**A0A287AA42 Ig-like domain-containing protein in Sus scrofa**

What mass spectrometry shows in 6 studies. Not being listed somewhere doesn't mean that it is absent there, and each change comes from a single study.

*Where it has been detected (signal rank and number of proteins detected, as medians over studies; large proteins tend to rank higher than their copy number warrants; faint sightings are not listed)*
- blood serum — rank 150 of 320 (1 study)
- breast — rank 450 of 2200 (1 study)
- lung — rank 840 of 6100 (1 study)
- cerebrospinal fluid — rank 390 of 740 (1 study)

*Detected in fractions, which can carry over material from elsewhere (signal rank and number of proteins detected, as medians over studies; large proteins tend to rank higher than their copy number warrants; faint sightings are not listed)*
- blood plasma, depleted of abundant proteins — rank 75 of 1100 (1 study)
- seminal plasma, extracellular vesicles — rank 180 of 1200 (1 study)